Neurite versus soma proteome in human iPSC-derived glutamatergic neurons (1 to 192 of 1927)

Human iPSCs with an inducible NGN2 transgene were differentiated for seven days into immature glutamatergic forebrain neurons on porous inserts. Laminin on the underside drew neurites through 3 µm pores. Cell bodies were collected from the upper surface and neurites from the lower surface of the same membrane, and equal protein amounts of each were analysed. The neurons are unedited control clones from a study of the schizophrenia risk gene ZNF804A.

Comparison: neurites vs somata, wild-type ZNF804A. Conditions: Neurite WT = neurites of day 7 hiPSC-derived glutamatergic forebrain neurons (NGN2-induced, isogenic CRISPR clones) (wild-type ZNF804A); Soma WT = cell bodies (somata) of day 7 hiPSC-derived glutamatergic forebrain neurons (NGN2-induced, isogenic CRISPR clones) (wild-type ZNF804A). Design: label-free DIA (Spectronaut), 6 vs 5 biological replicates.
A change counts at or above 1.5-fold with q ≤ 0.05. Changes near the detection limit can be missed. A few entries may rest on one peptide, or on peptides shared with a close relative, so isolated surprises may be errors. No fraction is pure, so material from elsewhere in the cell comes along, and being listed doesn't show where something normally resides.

Of 4584 proteins tested, 914 were higher and 1013 lower in “Neurite WT” than in “Soma WT”.

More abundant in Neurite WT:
{"gene name": "CCN2", "accession": "P29279", "name": "CCN family member 2", "factor": "39x", "replicates agreeing": "6/6"}
{"gene name": "ACOT7L", "accession": "Q6ZUV0", "name": "Putative cytosolic acyl coenzyme A thioester hydrolase-like", "factor": "38x", "replicates agreeing": "6/6"}
{"gene name": "BPGM", "accession": "P07738", "name": "Bisphosphoglycerate mutase", "factor": "28x", "replicates agreeing": "6/6"}
{"gene name": "SH3BP5L", "accession": "Q7L8J4", "name": "SH3 domain-binding protein 5-like", "factor": "25x", "replicates agreeing": "6/6"}
{"gene name": "SHMT1", "accession": "P34896", "name": "Serine hydroxymethyltransferase, cytosolic", "factor": "24x", "replicates agreeing": "6/6"}
{"gene name": "PPP1R9A", "accession": "Q9ULJ8", "name": "Neurabin-1", "factor": "17x", "replicates agreeing": "5/5"}
{"gene name": "MYL6B", "accession": "P14649", "name": "Myosin light chain 6B", "factor": "17x", "replicates agreeing": "6/6"}
{"gene name": "TRIM21", "accession": "P19474", "name": "E3 ubiquitin-protein ligase TRIM21", "factor": "15x", "replicates agreeing": "6/6"}
{"gene name": "POLR3D", "accession": "P05423", "name": "DNA-directed RNA polymerase III subunit RPC4", "factor": "15x", "replicates agreeing": "6/6"}
{"gene name": "SLC18A3", "accession": "Q16572", "name": "Vesicular acetylcholine transporter", "factor": "11x", "replicates agreeing": "6/6"}
{"gene name": "MAGI1", "accession": "Q96QZ7", "name": "Membrane-associated guanylate kinase, WW and PDZ domain-containing protein 1", "factor": "9.9x", "replicates agreeing": "6/6"}
{"gene name": "MAP1LC3A", "accession": "Q9H492", "name": "Microtubule-associated protein 1 light chain 3 alpha", "factor": "9.7x", "replicates agreeing": "6/6"}
{"gene name": "RAB35", "accession": "Q15286", "name": "Ras-related protein Rab-35", "factor": "9.2x", "replicates agreeing": "6/6"}
{"gene name": "DOCK4", "accession": "Q8N1I0", "name": "Dedicator of cytokinesis protein 4", "factor": "8.9x", "replicates agreeing": "6/6"}
{"gene name": "GYG1", "accession": "P46976", "name": "Glycogenin-1", "factor": "8.7x", "replicates agreeing": "5/5"}
{"gene name": "RPA2", "accession": "P15927", "name": "Replication protein A 32 kDa subunit", "factor": "8.6x", "replicates agreeing": "6/6"}
{"gene name": "ATP6V0C", "accession": "P27449", "name": "V-type proton ATPase 16 kDa proteolipid subunit c", "factor": "8.4x", "replicates agreeing": "6/6"}
{"gene name": "UBA5", "accession": "Q9GZZ9", "name": "Ubiquitin-like modifier-activating enzyme 5", "factor": "7.8x", "replicates agreeing": "6/6"}
{"gene name": "MOCS2", "accession": "O96007", "name": "Molybdopterin synthase catalytic subunit", "factor": "5.9x", "replicates agreeing": "6/6"}
{"gene name": "APLP2", "accession": "Q06481", "name": "Amyloid beta precursor like protein 2", "factor": "5.7x", "replicates agreeing": "5/5"}
{"gene name": "EEF1A2", "accession": "Q05639", "name": "Elongation factor 1-alpha 2", "factor": "5.4x", "replicates agreeing": "6/6"}
{"gene name": "ITGA11", "accession": "Q9UKX5", "name": "Integrin alpha-11", "factor": "5.1x", "replicates agreeing": "6/6"}
{"gene name": "SNAP25", "accession": "P60880", "name": "Synaptosomal-associated protein 25", "factor": "4.9x", "replicates agreeing": "6/6"}
{"gene name": "DNER", "accession": "Q8NFT8", "name": "Delta and Notch-like epidermal growth factor-related receptor", "factor": "4.8x", "replicates agreeing": "5/5"}
{"gene name": "PDLIM4", "accession": "P50479", "name": "PDZ and LIM domain protein 4", "factor": "4.7x", "replicates agreeing": "6/6"}
{"gene name": "KIF21B", "accession": "O75037", "name": "Kinesin-like protein KIF21B", "factor": "4.7x", "replicates agreeing": "6/6"}
{"gene name": "MPG", "accession": "P29372", "name": "DNA-3-methyladenine glycosylase", "factor": "4.7x", "replicates agreeing": "4/4"}
{"gene name": "AFAP1", "accession": "Q8N556", "name": "Actin filament-associated protein 1", "factor": "4.6x", "replicates agreeing": "6/6"}
{"gene name": "ACTR3B", "accession": "Q9P1U1", "name": "Actin-related protein 3B", "factor": "4.6x", "replicates agreeing": "6/6"}
{"gene name": "RAB3D", "accession": "O95716", "name": "Ras-related protein Rab-3D", "factor": "4.6x", "replicates agreeing": "6/6"}
{"gene name": "CLTB", "accession": "P09497", "name": "Clathrin light chain B", "factor": "4.6x", "replicates agreeing": "6/6"}
{"gene name": "ATG4B", "accession": "Q9Y4P1", "name": "Cysteine protease ATG4B", "factor": "4.5x", "replicates agreeing": "6/6"}
{"gene name": "RAB6D/RAB6C", "accession": "Q53S08", "name": "Ras-related protein Rab-6D", "factor": "4.5x", "replicates agreeing": "6/6"}
{"gene name": "RAP1GAP2", "accession": "Q684P5", "name": "Rap1 GTPase-activating protein 2", "factor": "4.5x", "replicates agreeing": "6/6"}
{"gene name": "KIF3B", "accession": "O15066", "name": "Kinesin-like protein KIF3B", "factor": "4.4x", "replicates agreeing": "6/6"}
{"gene name": "JPT1", "accession": "Q9UK76", "name": "Jupiter microtubule associated homolog 1", "factor": "4.3x", "replicates agreeing": "6/6"}
{"gene name": "PFN2", "accession": "P35080", "name": "Profilin-2", "factor": "4.3x", "replicates agreeing": "6/6"}
{"gene name": "ENO2", "accession": "P09104", "name": "Gamma-enolase", "factor": "4.3x", "replicates agreeing": "6/6"}
{"gene name": "WDR41", "accession": "Q9HAD4", "name": "WD repeat-containing protein 41", "factor": "4.2x", "replicates agreeing": "6/6"}
{"gene name": "CFL2", "accession": "Q9Y281", "name": "Cofilin-2", "factor": "4.1x", "replicates agreeing": "6/6"}
{"gene name": "CAMK2D", "accession": "Q13557", "name": "Calcium/calmodulin-dependent protein kinase type II subunit delta", "factor": "4.1x", "replicates agreeing": "6/6"}
{"gene name": "RALGAPA1", "accession": "Q6GYQ0", "name": "Ral GTPase-activating protein subunit alpha-1", "factor": "4x", "replicates agreeing": "6/6"}
{"gene name": "SF3A2", "accession": "Q15428", "name": "Splicing factor 3A subunit 2", "factor": "4x", "replicates agreeing": "6/6"}
{"gene name": "EVL", "accession": "Q9UI08", "name": "Ena/VASP-like protein", "factor": "3.9x", "replicates agreeing": "6/6"}
{"gene name": "PNP", "accession": "P00491", "name": "Purine nucleoside phosphorylase", "factor": "3.9x", "replicates agreeing": "6/6"}
{"gene name": "STMN3", "accession": "Q9NZ72", "name": "Stathmin-3", "factor": "3.8x", "replicates agreeing": "6/6"}
{"gene name": "SMYD5", "accession": "Q6GMV2", "name": "Protein-lysine N-trimethyltransferase SMYD5", "factor": "3.8x", "replicates agreeing": "6/6"}
{"gene name": "SH2B1", "accession": "Q9NRF2", "name": "SH2B adapter protein 1", "factor": "3.8x", "replicates agreeing": "6/6"}
{"gene name": "LIMK1", "accession": "P53667", "name": "LIM domain kinase 1", "factor": "3.8x", "replicates agreeing": "6/6"}
{"gene name": "RAB3B", "accession": "P20337", "name": "Ras-related protein Rab-3B", "factor": "3.7x", "replicates agreeing": "6/6"}
{"gene name": "SBF1", "accession": "O95248", "name": "Myotubularin-related protein 5", "factor": "3.7x", "replicates agreeing": "6/6"}
{"gene name": "ATP6V1G2", "accession": "O95670", "name": "V-type proton ATPase subunit G 2", "factor": "3.7x", "replicates agreeing": "6/6"}
{"gene name": "ILVBL", "accession": "A1L0T0", "name": "2-hydroxyacyl-CoA lyase 2", "factor": "3.7x", "replicates agreeing": "6/6"}
{"gene name": "PHYHIPL", "accession": "Q96FC7", "name": "Phytanoyl-CoA hydroxylase-interacting protein-like", "factor": "3.6x", "replicates agreeing": "5/6"}
{"gene name": "ATG3", "accession": "Q9NT62", "name": "Ubiquitin-like-conjugating enzyme ATG3", "factor": "3.6x", "replicates agreeing": "6/6"}
{"gene name": "SPAST", "accession": "Q9UBP0", "name": "Spastin", "factor": "3.6x", "replicates agreeing": "6/6"}
{"gene name": "RASSF2", "accession": "P50749", "name": "Ras association domain-containing protein 2", "factor": "3.6x", "replicates agreeing": "5/6"}
{"gene name": "PPP6R1", "accession": "Q9UPN7", "name": "Serine/threonine-protein phosphatase 6 regulatory subunit 1", "factor": "3.6x", "replicates agreeing": "6/6"}
{"gene name": "ADD3", "accession": "Q9UEY8", "name": "Gamma-adducin", "factor": "3.5x", "replicates agreeing": "6/6"}
{"gene name": "ARHGEF18", "accession": "Q6ZSZ5", "name": "Rho guanine nucleotide exchange factor 18", "factor": "3.5x", "replicates agreeing": "6/6"}
{"gene name": "GCLM", "accession": "P48507", "name": "Glutamate--cysteine ligase regulatory subunit", "factor": "3.5x", "replicates agreeing": "6/6"}
{"gene name": "TSNAX", "accession": "Q99598", "name": "Translin-associated protein X", "factor": "3.5x", "replicates agreeing": "6/6"}
{"gene name": "CHMP5", "accession": "Q9NZZ3", "name": "Charged multivesicular body protein 5", "factor": "3.5x", "replicates agreeing": "6/6"}
{"gene name": "ACTR10", "accession": "Q9NZ32", "name": "Actin-related protein 10", "factor": "3.5x", "replicates agreeing": "6/6"}
{"gene name": "PMM1", "accession": "Q92871", "name": "Phosphomannomutase 1", "factor": "3.5x", "replicates agreeing": "6/6"}
{"gene name": "SEMA3C", "accession": "Q99985", "name": "Semaphorin-3C", "factor": "3.4x", "replicates agreeing": "6/6"}
{"gene name": "FSD1", "accession": "Q9BTV5", "name": "Fibronectin type III and SPRY domain-containing protein 1", "factor": "3.4x", "replicates agreeing": "6/6"}
{"gene name": "APBB2", "accession": "Q92870", "name": "Amyloid beta precursor protein binding family B member 2", "factor": "3.4x", "replicates agreeing": "6/6"}
{"gene name": "TBC1D4", "accession": "O60343", "name": "TBC1 domain family member 4", "factor": "3.4x", "replicates agreeing": "6/6"}
{"gene name": "MTAP", "accession": "Q13126", "name": "S-methyl-5'-thioadenosine phosphorylase", "factor": "3.4x", "replicates agreeing": "6/6"}
{"gene name": "NUDT4B/NUDT4", "accession": "A0A024RBG1", "name": "Diphosphoinositol polyphosphate phosphohydrolase NUDT4B", "factor": "3.4x", "replicates agreeing": "6/6"}
{"gene name": "CSRP1", "accession": "P21291", "name": "Cysteine and glycine-rich protein 1", "factor": "3.3x", "replicates agreeing": "6/6"}
{"gene name": "OTUD6B", "accession": "Q8N6M0", "name": "Deubiquitinase OTUD6B", "factor": "3.3x", "replicates agreeing": "6/6"}
{"gene name": "KIF3A", "accession": "Q9Y496", "name": "Kinesin-like protein KIF3A", "factor": "3.3x", "replicates agreeing": "6/6"}
{"gene name": "CDC42", "accession": "P60953", "name": "Cell division control protein 42 homolog", "factor": "3.3x", "replicates agreeing": "6/6"}
{"gene name": "MYCBP2", "accession": "O75592", "name": "E3 ubiquitin-protein ligase MYCBP2", "factor": "3.3x", "replicates agreeing": "6/6"}
{"gene name": "UNC13A", "accession": "Q9UPW8", "name": "Protein unc-13 homolog A", "factor": "3.3x", "replicates agreeing": "6/6"}
{"gene name": "HTT", "accession": "P42858", "name": "Huntingtin", "factor": "3.3x", "replicates agreeing": "6/6"}
{"gene name": "SH3PXD2A", "accession": "Q5TCZ1", "name": "SH3 and PX domain-containing protein 2A", "factor": "3.3x", "replicates agreeing": "6/6"}
{"gene name": "MAP6", "accession": "Q96JE9", "name": "Microtubule-associated protein 6", "factor": "3.3x", "replicates agreeing": "6/6"}
{"gene name": "SPAG17", "accession": "Q6Q759", "name": "Sperm-associated antigen 17", "factor": "3.2x", "replicates agreeing": "6/6"}
{"gene name": "RAPGEF4", "accession": "Q8WZA2", "name": "Rap guanine nucleotide exchange factor 4", "factor": "3.2x", "replicates agreeing": "6/6"}
{"gene name": "TUBB4A", "accession": "P04350", "name": "Tubulin beta-4A chain", "factor": "3.2x", "replicates agreeing": "6/6"}
{"gene name": "KSR1", "accession": "Q8IVT5", "name": "Kinase suppressor of Ras 1", "factor": "3.2x", "replicates agreeing": "6/6"}
{"gene name": "FNTB", "accession": "P49356", "name": "Protein farnesyltransferase subunit beta", "factor": "3.1x", "replicates agreeing": "6/6"}
{"gene name": "GSDME", "accession": "O60443", "name": "Gasdermin-E", "factor": "3.1x", "replicates agreeing": "6/6"}
{"gene name": "PIN4", "accession": "Q9Y237", "name": "Peptidyl-prolyl cis-trans isomerase NIMA-interacting 4", "factor": "3.1x", "replicates agreeing": "6/6"}
{"gene name": "PANX1", "accession": "Q96RD7", "name": "Pannexin-1", "factor": "3.1x", "replicates agreeing": "5/6"}
{"gene name": "TUBB8", "accession": "Q3ZCM7", "name": "Tubulin beta-8 chain", "factor": "3.1x", "replicates agreeing": "6/6"}
{"gene name": "TNC", "accession": "P24821", "name": "Tenascin", "factor": "3.1x", "replicates agreeing": "6/6"}
{"gene name": "CD276", "accession": "Q5ZPR3", "name": "CD276 antigen", "factor": "3.1x", "replicates agreeing": "6/6"}

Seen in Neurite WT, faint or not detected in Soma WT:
{"symbol": "CCM2", "protein id": "Q9BSQ5", "name": "Cerebral cavernous malformations 2 protein", "replicates detected": "5/6"}
{"symbol": "MAPK8IP2", "protein id": "Q13387", "name": "C-Jun-amino-terminal kinase-interacting protein 2", "replicates detected": "6/6"}
{"symbol": "VTI1A", "protein id": "Q96AJ9", "name": "Vesicle transport through interaction with t-SNAREs homolog 1A", "replicates detected": "6/6"}
{"symbol": "PRPS2", "protein id": "P11908", "name": "Ribose-phosphate pyrophosphokinase 2", "replicates detected": "6/6"}
{"symbol": "TTC27", "protein id": "Q6P3X3", "name": "Tetratricopeptide repeat protein 27", "replicates detected": "6/6"}
{"symbol": "MOB3A", "protein id": "Q96BX8", "name": "MOB kinase activator 3A", "replicates detected": "6/6"}
{"symbol": "RPE", "protein id": "Q96AT9", "name": "Ribulose-phosphate 3-epimerase", "replicates detected": "6/6"}
{"symbol": "PPP1R14A", "protein id": "Q96A00", "name": "Protein phosphatase 1 regulatory subunit 14A", "replicates detected": "6/6"}
{"symbol": "PRKACG", "protein id": "P22612", "name": "cAMP-dependent protein kinase catalytic subunit gamma", "replicates detected": "5/6"}
{"symbol": "ATG13", "protein id": "O75143", "name": "Autophagy-related protein 13", "replicates detected": "6/6"}

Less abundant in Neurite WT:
{"gene": "H2AC20/H2AC18", "accession": "Q16777", "description": "Histone H2A type 2-C", "factor": "25x", "replicates agreeing": "6/6"}
{"gene": "CDC40", "accession": "O60508", "description": "Pre-mRNA-processing factor 17", "factor": "17x", "replicates agreeing": "6/6"}
{"gene": "TYMP", "accession": "P19971", "description": "Thymidine phosphorylase", "factor": "15x", "replicates agreeing": "6/6"}
{"gene": "ABCD3", "accession": "P28288", "description": "ATP-binding cassette sub-family D member 3", "factor": "14x", "replicates agreeing": "6/6"}
{"gene": "ANXA1", "accession": "P04083", "description": "Annexin A1", "factor": "13x", "replicates agreeing": "3/3"}
{"gene": "CINP", "accession": "Q9BW66", "description": "Cyclin-dependent kinase 2-interacting protein", "factor": "9.3x", "replicates agreeing": "5/5"}
{"gene": "SCAF1", "accession": "Q9H7N4", "description": "Splicing factor, arginine/serine-rich 19", "factor": "8.8x", "replicates agreeing": "4/4"}
{"gene": "ARL6IP4", "accession": "Q66PJ3", "description": "ADP-ribosylation factor-like protein 6-interacting protein 4", "factor": "8.8x", "replicates agreeing": "4/4"}
{"gene": "RPLP1", "accession": "P05386", "description": "Large ribosomal subunit protein P1", "factor": "7.3x", "replicates agreeing": "6/6"}
{"gene": "BCAP31", "accession": "P51572", "description": "B-cell receptor-associated protein 31", "factor": "7.1x", "replicates agreeing": "6/6"}
{"gene": "YTHDC1", "accession": "Q96MU7", "description": "YTH domain-containing protein 1", "factor": "7x", "replicates agreeing": "5/5"}
{"gene": "ZBTB34", "accession": "Q8NCN2", "description": "Zinc finger and BTB domain-containing protein 34", "factor": "6.7x", "replicates agreeing": "3/3"}
{"gene": "RBM42", "accession": "Q9BTD8", "description": "RNA-binding protein 42", "factor": "6.2x", "replicates agreeing": "6/6"}
{"gene": "PDCD11", "accession": "Q14690", "description": "Protein RRP5 homolog", "factor": "6.2x", "replicates agreeing": "5/5"}
{"gene": "ZNF512", "accession": "Q96ME7", "description": "Zinc finger protein 512", "factor": "6.1x", "replicates agreeing": "6/6"}
{"gene": "SNX33", "accession": "Q8WV41", "description": "Sorting nexin-33", "factor": "6.1x", "replicates agreeing": "6/6"}
{"gene": "PODXL", "accession": "O00592", "description": "Podocalyxin", "factor": "6.1x", "replicates agreeing": "6/6"}
{"gene": "HP1BP3", "accession": "Q5SSJ5", "description": "Heterochromatin protein 1-binding protein 3", "factor": "5.9x", "replicates agreeing": "6/6"}
{"gene": "GM2A", "accession": "P17900", "description": "Ganglioside GM2 activator", "factor": "5.9x", "replicates agreeing": "5/5"}
{"gene": "INTS5", "accession": "Q6P9B9", "description": "Integrator complex subunit 5", "factor": "5.9x", "replicates agreeing": "6/6"}
{"gene": "EMSY", "accession": "Q7Z589", "description": "BRCA2-interacting transcriptional repressor EMSY", "factor": "5.8x", "replicates agreeing": "5/5"}
{"gene": "ZFPL1", "accession": "O95159", "description": "Zinc finger protein-like 1", "factor": "5.7x", "replicates agreeing": "2/2"}
{"gene": "BAZ1B", "accession": "Q9UIG0", "description": "Tyrosine-protein kinase BAZ1B", "factor": "5.6x", "replicates agreeing": "6/6"}
{"gene": "ADARB1", "accession": "P78563", "description": "Double-stranded RNA-specific editase 1", "factor": "5.2x", "replicates agreeing": "6/6"}
{"gene": "NUP210", "accession": "Q8TEM1", "description": "Nuclear pore membrane glycoprotein 210", "factor": "5.1x", "replicates agreeing": "6/6"}
{"gene": "TFAP2D", "accession": "Q7Z6R9", "description": "Transcription factor AP-2-delta", "factor": "5.1x", "replicates agreeing": "5/5"}
{"gene": "AQR", "accession": "O60306", "description": "RNA helicase aquarius", "factor": "5.1x", "replicates agreeing": "6/6"}
{"gene": "CCDC183", "accession": "Q5T5S1", "description": "Coiled-coil domain-containing protein 183", "factor": "5x", "replicates agreeing": "6/6"}
{"gene": "SLC35E1", "accession": "Q96K37", "description": "Solute carrier family 35 member E1", "factor": "5x", "replicates agreeing": "4/4"}
{"gene": "MED25", "accession": "Q71SY5", "description": "Mediator of RNA polymerase II transcription subunit 25", "factor": "4.9x", "replicates agreeing": "3/3"}
{"gene": "H1-5", "accession": "P16401", "description": "Histone H1.5", "factor": "4.9x", "replicates agreeing": "6/6"}
{"gene": "GLE1", "accession": "Q53GS7", "description": "mRNA export factor GLE1", "factor": "4.9x", "replicates agreeing": "5/5"}
{"gene": "NOP56", "accession": "O00567", "description": "Nucleolar protein 56", "factor": "4.8x", "replicates agreeing": "6/6"}
{"gene": "MBD1", "accession": "K7EPZ6", "description": "Methyl-CpG-binding domain protein 1", "factor": "4.7x", "replicates agreeing": "4/4"}
{"gene": "CAT", "accession": "P04040", "description": "Catalase", "factor": "4.7x", "replicates agreeing": "6/6"}
{"gene": "CREBRF", "accession": "Q8IUR6", "description": "CREB3 regulatory factor", "factor": "4.7x", "replicates agreeing": "6/6"}
{"gene": "DHX8", "accession": "Q14562", "description": "ATP-dependent RNA helicase DHX8", "factor": "4.7x", "replicates agreeing": "4/4"}
{"gene": "EMG1", "accession": "Q92979", "description": "Ribosomal RNA small subunit methyltransferase NEP1", "factor": "4.6x", "replicates agreeing": "6/6"}
{"gene": "BRIX1", "accession": "Q8TDN6", "description": "Ribosome biogenesis protein BRX1 homolog", "factor": "4.6x", "replicates agreeing": "6/6"}
{"gene": "PEX14", "accession": "O75381", "description": "Peroxisomal membrane protein PEX14", "factor": "4.6x", "replicates agreeing": "6/6"}
{"gene": "RBMXL1", "accession": "Q96E39", "description": "RNA binding motif protein, X-linked-like-1", "factor": "4.6x", "replicates agreeing": "6/6"}
{"gene": "SETD2", "accession": "A0A1W2PPX9", "description": "[Histone H3]-lysine(36) N-trimethyltransferase", "factor": "4.5x", "replicates agreeing": "5/5"}
{"gene": "CDK1", "accession": "P06493", "description": "Cyclin-dependent kinase 1", "factor": "4.4x", "replicates agreeing": "6/6"}
{"gene": "MED1", "accession": "Q15648", "description": "Mediator of RNA polymerase II transcription subunit 1", "factor": "4.3x", "replicates agreeing": "6/6"}
{"gene": "DDX21", "accession": "Q9NR30", "description": "Nucleolar RNA helicase 2", "factor": "4.3x", "replicates agreeing": "6/6"}
{"gene": "POU4F1", "accession": "Q01851", "description": "POU domain, class 4, transcription factor 1", "factor": "4.3x", "replicates agreeing": "6/6"}
{"gene": "ONECUT2", "accession": "O95948", "description": "One cut domain family member 2", "factor": "4.3x", "replicates agreeing": "5/5"}
{"gene": "ZEB1", "accession": "P37275", "description": "Zinc finger E-box-binding homeobox 1", "factor": "4.2x", "replicates agreeing": "6/6"}
{"gene": "BRMS1L", "accession": "Q5PSV4", "description": "Breast cancer metastasis-suppressor 1-like protein", "factor": "4.2x", "replicates agreeing": "6/6"}
{"gene": "RRS1", "accession": "Q15050", "description": "Ribosome biogenesis regulatory protein homolog", "factor": "4.2x", "replicates agreeing": "6/6"}
{"gene": "COMMD3-BMI1", "accession": "R4GMX3", "description": "COMMD3-BMI1 readthrough", "factor": "4.1x", "replicates agreeing": "5/5"}
{"gene": "CFAP20", "accession": "Q9Y6A4", "description": "Cilia- and flagella-associated protein 20", "factor": "4.1x", "replicates agreeing": "6/6"}
{"gene": "PPT2", "accession": "A0A0G2JH76", "description": "HCG1999928, isoform CRA_a", "factor": "4.1x", "replicates agreeing": "5/5"}
{"gene": "TP53RK", "accession": "Q96S44", "description": "EKC/KEOPS complex subunit TP53RK", "factor": "4x", "replicates agreeing": "6/6"}
{"gene": "ZMYM3", "accession": "Q14202", "description": "Zinc finger MYM-type protein 3", "factor": "4x", "replicates agreeing": "5/5"}
{"gene": "PHF21B", "accession": "Q96EK2", "description": "PHD finger protein 21B", "factor": "4x", "replicates agreeing": "6/6"}
{"gene": "ARHGAP32", "accession": "A7KAX9", "description": "Rho GTPase-activating protein 32", "factor": "4x", "replicates agreeing": "6/6"}
{"gene": "CDK12", "accession": "Q9NYV4", "description": "Cyclin-dependent kinase 12", "factor": "4x", "replicates agreeing": "3/3"}
{"gene": "INTS7", "accession": "Q9NVH2", "description": "Integrator complex subunit 7", "factor": "4x", "replicates agreeing": "5/5"}
{"gene": "ALDH1A1", "accession": "P00352", "description": "Aldehyde dehydrogenase 1A1", "factor": "4x", "replicates agreeing": "4/5"}
{"gene": "SUN1", "accession": "O94901", "description": "SUN domain-containing protein 1", "factor": "3.9x", "replicates agreeing": "5/5"}
{"gene": "TOP1", "accession": "P11387", "description": "DNA topoisomerase 1", "factor": "3.9x", "replicates agreeing": "6/6"}
{"gene": "USP39", "accession": "Q53GS9", "description": "Ubiquitin carboxyl-terminal hydrolase 39", "factor": "3.9x", "replicates agreeing": "6/6"}
{"gene": "EP400", "accession": "Q96L91", "description": "E1A-binding protein p400", "factor": "3.9x", "replicates agreeing": "3/3"}
{"gene": "SEPTIN10", "accession": "Q9P0V9", "description": "Septin-10", "factor": "3.9x", "replicates agreeing": "5/5"}
{"gene": "COL1A1", "accession": "P02452", "description": "Collagen alpha-1(I) chain", "factor": "3.9x", "replicates agreeing": "6/6"}
{"gene": "DDX41", "accession": "Q9UJV9", "description": "Probable ATP-dependent RNA helicase DDX41", "factor": "3.9x", "replicates agreeing": "6/6"}
{"gene": "MED24", "accession": "O75448", "description": "Mediator of RNA polymerase II transcription subunit 24", "factor": "3.9x", "replicates agreeing": "6/6"}
{"gene": "PRPF38B", "accession": "Q5VTL8", "description": "Pre-mRNA-splicing factor 38B", "factor": "3.8x", "replicates agreeing": "5/5"}
{"gene": "H1-4/H1-3/H1-2", "accession": "P10412", "description": "Histone H1.4", "factor": "3.8x", "replicates agreeing": "6/6"}
{"gene": "RBM39", "accession": "Q14498", "description": "RNA-binding protein 39", "factor": "3.8x", "replicates agreeing": "6/6"}
{"gene": "RRP1B", "accession": "Q14684", "description": "Ribosomal RNA processing protein 1 homolog B", "factor": "3.8x", "replicates agreeing": "6/6"}
{"gene": "H4C1", "accession": "P62805", "description": "Histone H4", "factor": "3.8x", "replicates agreeing": "6/6"}
{"gene": "TOX4", "accession": "O94842", "description": "TOX high mobility group box family member 4", "factor": "3.8x", "replicates agreeing": "6/6"}
{"gene": "TMEM126A", "accession": "Q9H061", "description": "Transmembrane protein 126A", "factor": "3.8x", "replicates agreeing": "6/6"}
{"gene": "MACROH2A2", "accession": "Q9P0M6", "description": "Core histone macro-H2A.2", "factor": "3.8x", "replicates agreeing": "6/6"}
{"gene": "DDX18", "accession": "Q9NVP1", "description": "ATP-dependent RNA helicase DDX18", "factor": "3.8x", "replicates agreeing": "6/6"}
{"gene": "RRP15", "accession": "Q9Y3B9", "description": "RRP15-like protein", "factor": "3.8x", "replicates agreeing": "4/4"}
{"gene": "PRPF6", "accession": "O94906", "description": "Pre-mRNA-processing factor 6", "factor": "3.8x", "replicates agreeing": "6/6"}
{"gene": "WAPL", "accession": "Q7Z5K2", "description": "Wings apart-like protein homolog", "factor": "3.7x", "replicates agreeing": "6/6"}
{"gene": "NHP2", "accession": "Q9NX24", "description": "H/ACA ribonucleoprotein complex subunit 2", "factor": "3.7x", "replicates agreeing": "6/6"}
{"gene": "UBE2E1/UBE2E3/UBE2E2", "accession": "P51965", "description": "Ubiquitin-conjugating enzyme E2 E1", "factor": "3.7x", "replicates agreeing": "5/5"}
{"gene": "NOC3L", "accession": "Q8WTT2", "description": "Nucleolar complex protein 3 homolog", "factor": "3.7x", "replicates agreeing": "5/5"}
{"gene": "RIOX1", "accession": "Q9H6W3", "description": "Ribosomal oxygenase 1", "factor": "3.7x", "replicates agreeing": "6/6"}
{"gene": "MEN1", "accession": "O00255", "description": "Menin", "factor": "3.7x", "replicates agreeing": "6/6"}
{"gene": "BRD1", "accession": "O95696", "description": "Bromodomain-containing protein 1", "factor": "3.7x", "replicates agreeing": "6/6"}
{"gene": "IWS1", "accession": "Q96ST2", "description": "Protein IWS1 homolog", "factor": "3.7x", "replicates agreeing": "6/6"}
{"gene": "SMAP", "accession": "O00193", "description": "Small acidic protein", "factor": "3.7x", "replicates agreeing": "6/6"}
{"gene": "IMP3", "accession": "Q9NV31", "description": "U3 small nucleolar ribonucleoprotein protein IMP3", "factor": "3.6x", "replicates agreeing": "4/4"}
{"gene": "WDR5", "accession": "P61964", "description": "WD repeat-containing protein 5", "factor": "3.6x", "replicates agreeing": "6/6"}
{"gene": "CTSZ", "accession": "A0A7P0T8I6", "description": "Cathepsin X", "factor": "3.6x", "replicates agreeing": "6/6"}

Synaptic and neurite-transport proteins are higher in neurites, including SNAP25, VAMP2, neurabin-1 and the kinesin KIF21B. Nuclear proteins are higher in the soma fraction, among them histone H2A type 2-C, splicing and mRNA-export factors such as DDX39B, SCAF1 and YTHDC1, BAZ1B and the nuclear pore protein NUP210. Both fractions were loaded at equal protein amounts, so the changes describe relative composition rather than total amounts per compartment. The replicates are repeat cultures of two unedited clones derived from a single donor line, not separate individuals.